## Schizosaccharomyces pombe atm1 (Iron-sulfur clusters transporter atm1, mitochondrial) [O14286]

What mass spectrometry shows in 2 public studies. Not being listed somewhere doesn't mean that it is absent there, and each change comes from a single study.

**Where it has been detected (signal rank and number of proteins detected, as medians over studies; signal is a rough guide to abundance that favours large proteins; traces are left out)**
cultured cells [rank 1600 of 3600 (1 study)]

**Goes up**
phosphate-free medium for 8 h vs before starvation [Schizosaccharomyces pombe whole-cell lysates]: 1.4×
phosphate-free medium for 12 h vs before starvation [Schizosaccharomyces pombe whole-cell lysates]: 1.7×
phosphate-free medium for 24 h vs before starvation [Schizosaccharomyces pombe whole-cell lysates]: 2.1×